# Os02g0244700 (phosphoenolpyruvate carboxylase), Oryza sativa

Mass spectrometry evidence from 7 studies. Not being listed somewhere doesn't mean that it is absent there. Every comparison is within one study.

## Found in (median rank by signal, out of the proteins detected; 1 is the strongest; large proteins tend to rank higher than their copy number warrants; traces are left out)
- shoot (Oryza sativa with Rhizoctonia solani) | rank 210 of 4300 (1 study)
- shoot | rank 210 of 4300 (1 study)
- leaf | rank 590 of 7700 (4 studies, 170 to 1200)
- seedling | rank 560 of 4200 (1 study)
- cultured cells | rank 520 of 1900 (1 study)
- seed | rank 1900 of 6000 (1 study)

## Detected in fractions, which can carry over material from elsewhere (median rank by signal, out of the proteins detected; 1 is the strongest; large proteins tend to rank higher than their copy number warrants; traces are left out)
- shoot, extracellular vesicles | rank 250 of 3900 (1 study)
- shoot, extracellular vesicles (Oryza sativa with Rhizoctonia solani) | rank 320 of 3300 (1 study)

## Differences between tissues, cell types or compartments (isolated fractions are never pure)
- seed vs leaf [Oryza sativa]: 4.5x lower (n=3)